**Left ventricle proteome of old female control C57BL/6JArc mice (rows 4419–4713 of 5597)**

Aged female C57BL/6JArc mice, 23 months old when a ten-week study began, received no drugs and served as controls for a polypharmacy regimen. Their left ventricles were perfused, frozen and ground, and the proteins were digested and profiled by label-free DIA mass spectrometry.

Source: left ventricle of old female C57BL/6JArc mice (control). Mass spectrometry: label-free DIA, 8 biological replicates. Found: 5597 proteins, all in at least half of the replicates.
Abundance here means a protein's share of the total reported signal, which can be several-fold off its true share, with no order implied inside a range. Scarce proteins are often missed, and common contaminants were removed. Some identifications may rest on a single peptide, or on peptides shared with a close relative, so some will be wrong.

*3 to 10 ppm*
  Abcg2, Broad substrate specificity ATP-binding cassette transporter ABCG2
  Abhd4, (Lyso)-N-acylphosphatidylethanolamine lipase
  Abr, Active breakpoint cluster region-related protein
  Accs, 1-aminocyclopropane-1-carboxylate synthase-like protein 1
  Adam17, Disintegrin and metalloproteinase domain-containing protein 17
  Adck5, Uncharacterized aarF domain-containing protein kinase 5
  Ago1, Protein argonaute-1
  Akap13, A-kinase anchor protein 13
  Akap9, A-kinase anchor protein 9
  Aktip, AKT-interacting protein
  Aldh18a1, Delta-1-pyrroline-5-carboxylate synthase
  Alkbh6, Probable RNA/DNA demethylase ALKBH6
  Alox5ap, Arachidonate 5-lipoxygenase-activating protein
  Ampd2, AMP deaminase 2
  Ankrd13a, Ankyrin repeat domain-containing protein 13A
  Ankrd40, Ankyrin repeat domain-containing protein 40
  Ankzf1, tRNA endonuclease ANKZF1
  Aox2, Aldehyde oxidase 2
  Arap3, Arf-GAP with Rho-GAP domain, ANK repeat and PH domain-containing protein 3
  Arhgap18, Rho GTPase-activating protein 18
  Arhgap21, Rho GTPase-activating protein 21
  Arhgap26, Rho GTPase-activating protein 26
  Arhgef17, Rho guanine nucleotide exchange factor 17
  Ark2n, Protein ARK2N
  Asap3, Arf-GAP with SH3 domain, ANK repeat and PH domain-containing protein 3
  Bche, Cholinesterase
  Bpnt2, Golgi-resident adenosine 3',5'-bisphosphate 3'-phosphatase
  C8a, Complement component C8 alpha chain
  Cbl, E3 ubiquitin-protein ligase CBL
  Cbx5, Chromobox protein homolog 5
  Ccdc43, Coiled-coil domain-containing protein 43
  Ccdc50, Coiled-coil domain-containing protein 50
  Cdc123, Translation initiation factor eIF2 assembly protein
  Cdc23, Cell division cycle protein 23 homolog
  Cdc42bpa, Serine/threonine-protein kinase MRCK alpha
  Cdkn2c, Cyclin-dependent kinase 4 inhibitor C
  Cep85, Centrosomal protein of 85 kDa
  Cert1, Ceramide transfer protein
  Ciao2a, Cytosolic iron-sulfur assembly component 2A
  Clcn7, H(+)/Cl(-) exchange transporter 7
  Cldn5, Claudin-5
  COA4, Cytochrome c oxidase assembly factor 4 homolog, mitochondrial
  Commd2, COMM domain-containing protein 2
  Cpe, Carboxypeptidase E
  Cpsf1, Cleavage and polyadenylation specificity factor subunit 1
  Creld2, Protein disulfide isomerase Creld2
  Crls1, Cardiolipin synthase (CMP-forming)
  Cryzl2, Quinone oxidoreductase-like protein 2
  Csk, Tyrosine-protein kinase CSK
  Ctdsp1, Carboxy-terminal domain RNA polymerase II polypeptide A small phosphatase 1
  Ctps2, CTP synthase 2
  Cxcl12, Stromal cell-derived factor 1
  Cyria, CYFIP-related Rac1 interactor A
  Dab2ip, Disabled homolog 2-interacting protein
  Dcaf5, DDB1- and CUL4-associated factor 5
  Dera, Deoxyribose-phosphate aldolase
  Dgat2, Diacylglycerol O-acyltransferase 2
  Dgkz, Diacylglycerol kinase zeta
  Dhrs3, Short-chain dehydrogenase/reductase 3
  Dis3, Exosome complex exonuclease RRP44
  Dmac2, Distal membrane-arm assembly complex protein 2
  Dnajc10, DnaJ homolog subfamily C member 10
  Dnajc24, DnaJ homolog subfamily C member 24
  Dok7, Protein Dok-7
  Dpagt1, UDP-N-acetylglucosamine--dolichyl-phosphate N-acetylglucosaminephosphotransferase
  Dph2, 2-(3-amino-3-carboxypropyl)histidine synthase subunit 2
  Dpyd, Dihydropyrimidine dehydrogenase [NADP(+)]
  Dyrk1a, Dual specificity tyrosine-phosphorylation-regulated kinase 1A
  Egfr, Epidermal growth factor receptor
  Eif2d, Eukaryotic translation initiation factor 2D
  Emc9, ER membrane protein complex subunit 9
  Emilin1, EMILIN-1
  Epb41l3, Band 4.1-like protein 3
  Eral1, GTPase Era, mitochondrial
  Erg, Transcriptional regulator ERG
  Exoc6, Exocyst complex component 6
  Exog, Nuclease EXOG, mitochondrial
  Exosc4, Exosome complex component RRP41
  Exosc5, Exosome complex component RRP46
  Exosc9, Exosome complex component RRP45
  F3, Tissue factor
  Fbxo30, F-box only protein 30
  Fbxw5, F-box/WD repeat-containing protein 5
  Fkbp15, FK506-binding protein 15
  Fnbp1, Formin-binding protein 1
  Fnbp1l, Formin-binding protein 1-like
  Fntb, Protein farnesyltransferase subunit beta
  Galnt1, Polypeptide N-acetylgalactosaminyltransferase 1
  Ganc, Neutral alpha-glucosidase C
  Gata4, Transcription factor GATA-4
  Gbp3, Guanylate-binding protein 3
  Ghdc, GH3 domain-containing protein
  Gigyf1, GRB10-interacting GYF protein 1
  Gipc3, PDZ domain-containing protein GIPC3
  Gng2, Guanine nucleotide-binding protein G(I)/G(S)/G(O) subunit gamma-2
  Gnmt, Glycine N-methyltransferase
  Gnpnat1, Glucosamine 6-phosphate N-acetyltransferase
  Gosr2, Golgi SNAP receptor complex member 2
  Gtf2f2, General transcription factor IIF subunit 2
  Gtpbp3, 5-taurinomethyluridine-[tRNA] synthase subunit GTPB3, mitochondrial
  H2-Q7, H-2 class I histocompatibility antigen, Q7 alpha chain
  H2-Q8, H-2 class I histocompatibility antigen, Q8 alpha chain
  Hacl1, 2-hydroxyacyl-CoA lyase 1
  Hgsnat, Heparan-alpha-glucosaminide N-acetyltransferase
  Hpdl, 4-hydroxyphenylpyruvate dioxygenase-like protein
  Htra1, Serine protease HTRA1
  Igfbp1, Insulin-like growth factor-binding protein 1
  Ik, Protein Red
  Il6st, Interleukin-6 receptor subunit beta
  Inpp4a, Inositol polyphosphate-4-phosphatase type I A
  Irf2bpl, Probable E3 ubiquitin-protein ligase IRF2BPL
  Kcnj8, ATP-sensitive inward rectifier potassium channel 8
  Kct2, Keratinocyte-associated transmembrane protein 2
  Kif14, Kinesin-like protein KIF14
  Klhdc4, Kelch domain-containing protein 4
  Klhl9, Kelch-like protein 9
  Kptn, KICSTOR complex protein kaptin
  Krtcap2, Dolichyl-diphosphooligosaccharide--protein glycosyltransferase subunit KCP2
  Lmbrd1, Lysosomal cobalamin transport escort protein LMBD1
  Lrch1, Leucine-rich repeat and calponin homology domain-containing protein 1
  Luzp1, Leucine zipper protein 1
  Mad1l1, Mitotic spindle assembly checkpoint protein MAD1
  Man2b1, Lysosomal alpha-mannosidase
  Map1a, Microtubule-associated protein 1A
  Map3k4, Mitogen-activated protein kinase kinase kinase 4
  Map6, Microtubule-associated protein 6
  Mapkapk3, MAP kinase-activated protein kinase 3
  Matn2, Matrilin-2
  Mcf2l, Guanine nucleotide exchange factor DBS
  Mfap1a/Mfap1b, Microfibrillar-associated protein 1A
  Mgp, Matrix Gla protein
  Mical2, [F-actin]-monooxygenase MICAL2
  Mre11, Double-strand break repair protein MRE11
  Mtmr2, Phosphatidylinositol-3,5-bisphosphate 3-phosphatase MTMR2
  Mtrf1, Peptide chain release factor 1, mitochondrial
  Mvb12b, Multivesicular body subunit 12B
  Mvk, Mevalonate kinase
  Myl6b, Myosin light chain 6B
  Myo5b, Unconventional myosin-Vb
  Ncbp1, Nuclear cap-binding protein subunit 1
  Nckap1l, Nck-associated protein 1-like
  Ndrg3, Protein NDRG3
  Nemf, Ribosome quality control complex subunit NEMF
  Nfia, Nuclear factor 1 A-type
  Nfkb2, Nuclear factor NF-kappa-B p100 subunit
  Nmnat1, Nicotinamide/nicotinic acid mononucleotide adenylyltransferase 1
  Nop10, H/ACA ribonucleoprotein complex subunit 3
  Npvf, Pro-FMRFamide-related neuropeptide VF
  Nsdhl, Sterol-4-alpha-carboxylate 3-dehydrogenase, decarboxylating
  Nudcd1, NudC domain-containing protein 1
  Nup43, Nucleoporin Nup43
  Nup62, Nuclear pore glycoprotein p62
  Ocrl, Inositol polyphosphate 5-phosphatase OCRL
  Ormdl3, ORM1-like protein 3
  Oxld1, Oxidoreductase-like domain-containing protein 1
  P04940, Ig kappa chain V-VI region NQ2-17.4.1
  P2rx4, P2X purinoceptor 4
  Pank1, Pantothenate kinase 1
  Paox, Peroxisomal N(1)-acetyl-spermine/spermidine oxidase
  Pcbd1, Pterin-4-alpha-carbinolamine dehydratase
  Pcbp4, Poly(rC)-binding protein 4
  Pef1, Peflin
  Pex5, Peroxisomal targeting signal 1 receptor
  Pex6, Peroxisomal ATPase PEX6
  Pfdn6, Prefoldin subunit 6
  Pgm2l1, Glucose 1,6-bisphosphate synthase
  Phactr4, Phosphatase and actin regulator 4
  Phaf1, Phagosome assembly factor 1
  Phgdh, D-3-phosphoglycerate dehydrogenase
  Phospho2, Pyridoxal phosphate phosphatase PHOSPHO2
  Pik3c3, Phosphatidylinositol 3-kinase catalytic subunit type 3
  Pip5k1c, Phosphatidylinositol 4-phosphate 5-kinase type-1 gamma
  Plcd3, 1-phosphatidylinositol 4,5-bisphosphate phosphodiesterase delta-3
  Plek, Pleckstrin
  Plekha1, Pleckstrin homology domain-containing family A member 1
  Plekhb2, Pleckstrin homology domain-containing family B member 2
  Plekhf2, Pleckstrin homology domain-containing family F member 2
  Plpp7, Inactive phospholipid phosphatase 7
  Pnn, Pinin
  Polr2g, DNA-directed RNA polymerase II subunit RPB7
  Ppfia2, Liprin-alpha-2
  Ppp1r18, Phostensin
  Prcp, Lysosomal Pro-X carboxypeptidase
  Prorp, Mitochondrial ribonuclease P catalytic subunit
  Prpf3, U4/U6 small nuclear ribonucleoprotein Prp3
  Prpf31, U4/U6 small nuclear ribonucleoprotein Prp31
  Ptdss1, Phosphatidylserine synthase 1
  Ptpn12, Tyrosine-protein phosphatase non-receptor type 12
  Ptpn2, Tyrosine-protein phosphatase non-receptor type 2
  Pycr2, Pyrroline-5-carboxylate reductase 2
  Pyurf, Protein preY, mitochondrial
  Qrich1, Transcriptional regulator QRICH1
  Rabgap1l, Rab GTPase-activating protein 1-like
  Rabgef1, Rab5 GDP/GTP exchange factor
  Rap2b, Ras-related protein Rap-2b
  Rasgef1c, Ras-GEF domain-containing family member 1C
  Rbfa, Putative ribosome-binding factor A, mitochondrial
  Rbks, Ribokinase
  Rbm15, RNA-binding protein 15
  Rdh10, Retinol dehydrogenase 10
  Retsat, All-trans-retinol 13,14-reductase
  Rflnb, Refilin-B
  Rgcc, Regulator of cell cycle RGCC
  Rgs6, Regulator of G-protein signaling 6
  Rit1, GTP-binding protein Rit1
  Rnf166, E3 ubiquitin-protein ligase RNF166
  Rnmt, mRNA cap guanine-N(7) methyltransferase
  Robo4, Roundabout homolog 4
  Rrm1, Ribonucleoside-diphosphate reductase large subunit
  Rusf1, RUS family member 1
  Rxrg, Retinoic acid receptor RXR-gamma
  Scpep1, Retinoid-inducible serine carboxypeptidase
  Septin6, Septin-6
  Serpina1e, Alpha-1-antitrypsin 1-5
  Shroom4, Protein Shroom4
  Sigirr, Single Ig IL-1-related receptor
  Slc25a19, Mitochondrial thiamine pyrophosphate carrier
  Slc38a2, Sodium-coupled neutral amino acid symporter 2
  Slc41a3, Solute carrier family 41 member 3
  Slc44a1, Choline transporter-like protein 1
  Sltm, SAFB-like transcription modulator
  Smap, Small acidic protein
  Smarca2, SWI/SNF-related matrix-associated actin-dependent regulator of chromatin subfamily A member 2
  Smarce1, SWI/SNF-related matrix-associated actin-dependent regulator of chromatin subfamily E member 1
  Smcr8, Guanine nucleotide exchange protein SMCR8
  Smoc2, SPARC-related modular calcium-binding protein 2
  Smpd4, Sphingomyelin phosphodiesterase 4
  Sntb1, Beta-1-syntrophin
  Snx15, Sorting nexin-15
  Snx4, Sorting nexin-4
  Spast, Spastin
  Spg21, Maspardin
  Ssu72, RNA polymerase II subunit A C-terminal domain phosphatase SSU72
  Stx18, Syntaxin-18
  Sult1a1, Sulfotransferase 1A1
  Sumo3, Small ubiquitin-related modifier 3
  Supt6h, Transcription elongation factor SPT6
  Tanc1, Protein TANC1
  Taok1, Serine/threonine-protein kinase TAO1
  Tapbpl, Tapasin-related protein
  Tbc1d10b, TBC1 domain family member 10B
  Timp3, Metalloproteinase inhibitor 3
  Tjap1, Tight junction-associated protein 1
  Tm9sf1, Transmembrane 9 superfamily member 1
  Tmcc1, Transmembrane and coiled-coil domains protein 1
  Tmem35a, Novel acetylcholine receptor chaperone
  Tmem53, Transmembrane protein 53
  Tmem69, Transmembrane protein 69
  Tomm6, Mitochondrial import receptor subunit TOM6 homolog
  Top3b, DNA topoisomerase 3-beta-1
  Tpcn1, Two pore calcium channel protein 1
  Tpmt, Thiopurine S-methyltransferase
  Trim12a, Tripartite motif-containing protein 12A
  Trmt5, tRNA (guanine(37)-N(1))-methyltransferase
  Tsnax, Translin-associated protein X
  Tubal3, Tubulin alpha chain-like 3
  Tubgcp3, Gamma-tubulin complex component 3
  Uaca, Uveal autoantigen with coiled-coil domains and ankyrin repeats
  Ube2e3, Ubiquitin-conjugating enzyme E2 E3
  Ube2j1, Ubiquitin-conjugating enzyme E2 J1
  Ube2j2, Ubiquitin-conjugating enzyme E2 J2
  Ube4b, Ubiquitin conjugation factor E4 B
  Ubl7, Ubiquitin-like protein 7
  Uevld, Ubiquitin-conjugating enzyme E2 variant 3
  Usp2, Ubiquitin carboxyl-terminal hydrolase 2
  Usp28, Ubiquitin carboxyl-terminal hydrolase 28
  Usp8, Ubiquitin carboxyl-terminal hydrolase 8
  Vac14, Protein VAC14 homolog
  Vps53, Vacuolar protein sorting-associated protein 53 homolog
  Vti1a, Vesicle transport through interaction with t-SNAREs homolog 1A
  Washc3, WASH complex subunit 3
  Wdr7, WD repeat-containing protein 7
  Wls, Protein wntless homolog
  Xpo4, Exportin-4
  Xrn1, 5'-3' exoribonuclease 1
  Zer1, Protein zer-1 homolog
  Zfr, Zinc finger RNA-binding protein
  Zfyve1, Zinc finger FYVE domain-containing protein 1
  Znf428, Zinc finger protein 428
  Zw10, Centromere/kinetochore protein zw10 homolog

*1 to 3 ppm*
  Apcs, Serum amyloid P-component
  Cfap58, Cilia- and flagella-associated protein 58
  Dapk3, Death-associated protein kinase 3
  Llgl2, LLGL scribble cell polarity complex component 2
  Mpp7, MAGUK p55 subfamily member 7
  Mthfs, 5-formyltetrahydrofolate cyclo-ligase
  Mvb12a, Multivesicular body subunit 12A
  Osgepl1, tRNA N6-adenosine threonylcarbamoyltransferase, mitochondrial
  Rab3d, Ras-related protein Rab-3D
  Rplp1, Large ribosomal subunit protein P1
  Sil1, Nucleotide exchange factor SIL1
  Tbc1d20, TBC1 domain family member 20
  Vcam1, Vascular cell adhesion protein 1
  Wdr82, WD repeat-containing protein 82
  Wwp2, NEDD4-like E3 ubiquitin-protein ligase WWP2